# Small molecules in ileal contents of healthy adult dogs

Ileal contents were collected from healthy adult hound-type dogs shortly after euthanasia for an unrelated study and profiled by gas chromatography–time-of-flight mass spectrometry after derivatization. The ileum is the last part of the small intestine, where absorption of nutrients and bile acids is completed and bacterial numbers begin to rise.

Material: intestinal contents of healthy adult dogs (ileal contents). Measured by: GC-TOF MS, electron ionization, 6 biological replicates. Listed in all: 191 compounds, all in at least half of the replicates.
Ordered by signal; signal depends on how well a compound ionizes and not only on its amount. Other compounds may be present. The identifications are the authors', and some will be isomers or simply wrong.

  Alanine
  Leucine
  Valine
  Proline
  Tyrosine
  Glutamic acid
  Isoleucine
  Phenylalanine
  Ethanolamine
  Glycine
  Pyroglutamic acid
  Glycerol
  Lysine
  Tryptophan
  Aspartic acid
  Threonine
  Histidine
  Serine
  Succinic acid
  Methionine
  Taurine
  Stearic acid
  Ornithine
  Phosphate
  Glutamine
  Uric acid
  5-Aminovaleric acid
  Creatinine
  Uracil
  Asparagine
  Cystine
  2-Hydroxybutyric acid
  Palmitic acid
  Cysteine
  Xanthine
  Putrescine
  N-Methylalanine
  Hexuronic acid
  Hypoxanthine
  Urea
  Thymine
  Arachidonic acid
  Hexitol
  Fucose
  Citrulline
  Malic acid
  Aminomalonic acid
  Pelargonic acid
  Ala-Ala
  Methionine sulfoxide
  Fumaric acid
  2-Oxobutanoic acid
  N-Acetylputrescine
  Nicotinic acid
  Thymidine
  Pyruvic acid
  Dehydroascorbic acid
  MG 18:0
  Ribose
  Myristic acid
  Galactose
  Xylitol
  1,5-Anhydroglucitol
  Glycerol 3-phosphate
  UDP-glucuronic acid
  Heptadecanoic acid
  Hydroxycarbamic acid
  4-Aminobutyric acid
  Xylose
  3-Hydroxybutyric acid
  Benzoic acid
  Pseudouridine
  Glucose
  Maltose
  Sorbitol
  Glyceric acid
  Glucose 1-phosphate
  Sulfuric acid
  Xylulose
  Linoleic acid
  1,3-Propanediol
  Ribitol
  Glycolic acid
  Allantoic acid
  Methyl galactoside
  Spermidine
  Mannose
  Lyxitol
  Pentadecanoic acid
  Nicotinamide
  Glycerol 3-galactoside
  Lyxose
  Caprylic acid
  Cholesterol
  N-Acetylornithine
  Glycyl-Tyrosine
  Glutamyl-valine
  Citric acid
  Uridine
  Arachidic acid
  Guanosine
  N-Acetylgalactosamine
  Cytosine
  Cystathionine
  5-Methoxytryptamine
  2,4-Diaminobutyric acid
  2-Ketoisocaproic acid
  Galactinol
  2-Pyrrolidinone
  6-Deoxyglucose
  Pantothenic acid
  Spermine
  Deoxyguanosine
  Adenine
  Norvaline
  Glucoheptulose
  3-Aminoglutaric acid
  Levoglucosan
  Guanine
  Galacturonic acid
  N-Acetylaspartic acid
  Xylonolactone
  1-Methylhydantoin
  Cytidine
  beta-Alanine
  Oxalic acid
  Behenic acid
  Inosine
  MG 16:0
  Piperidone
  Erythritol
  N-Acetylhexosamine
  Dihydroxyacetone
  Threonic acid
  MG 18:1
  3,6-Anhydrogalactose
  N6,N6,N6-Trimethyllysine
  Ribonic acid
  4-Hydroxybenzoic acid
  2-Hydroxyhexanoic acid
  Sphingosine
  2-Oxoglutaric acid
  Succinic semialdehyde
  Cysteinylglycine
  Orotic acid
  Glycerol 2-phosphate
  Xanthosine
  Urocanic acid
  Glycyl-proline
  Capric acid
  Homoserine
  Phenylacetic acid
  Xanthurenic acid
  Adipic acid
  3-Phenyllactic acid
  Threitol
  2,8-Dihydroxyquinoline
  Lactamide
  Hexonic acid
  4-Hydroxybutyric acid
  Phenylpyruvic acid
  7-Methylguanine
  trans-4-Hydroxyproline
  Isothreonic acid
  2-Hydroxyglutaric acid
  Glutaric acid
  Biphenyl
  Phenylethylamine
  Digalacturonic acid
  2,5-Dihydroxypyrazine
  Ferulic acid
  Pinitol
  Caffeic acid
  Lactose
  Pipecolic acid
  Fructose
  beta-Sitosterol
  Inositol 4-phosphate
  Homocystine
  5'-Methylthioadenosine
  2-Deoxytetronic acid
  Cellobiose
  Phosphoethanolamine
  Quinic acid
  Azelaic acid
  Vanillic acid
  UDP-N-acetylglucosamine
  Gluconic acid
  Sinapic acid
  3,4-Dihydroxyphenylacetic acid
  Maltotriose

Amino acids still make up most of the top ranks, with alanine, leucine, valine and proline leading. Bacterial products such as 5-aminovaleric acid and putrescine appear in the upper part of the list, together with succinic acid. Sampling was done up to three hours post mortem.